## EDDM3B (Epididymal secretory protein E3-beta), Homo sapiens

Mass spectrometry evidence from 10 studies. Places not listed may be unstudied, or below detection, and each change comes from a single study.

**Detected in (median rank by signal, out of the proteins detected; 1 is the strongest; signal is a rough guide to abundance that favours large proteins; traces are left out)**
* semen — #96 of 1300 (2 studies, 59 to 130)
* seminal plasma — #66 of 460 (2 studies, 48 to 85)
* sperm — #860 of 3300 (8 studies, middle half 490 to 1000)